== CENPVL1 Centromere protein V-like protein 1 in Homo sapiens ==

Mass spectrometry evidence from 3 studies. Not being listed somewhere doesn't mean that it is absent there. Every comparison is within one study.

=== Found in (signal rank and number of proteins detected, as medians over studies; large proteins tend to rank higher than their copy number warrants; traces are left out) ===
  H9 embryonic stem cells — #2900 of 4600 (1 study)

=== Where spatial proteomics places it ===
  nucleus — iNeurons

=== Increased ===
  imatinib-resistant ImR vs parental K562, both drug-free — human K562 chronic myeloid leukemia cells and their imatinib-resistant derivative ImR — 1.4× (n=4)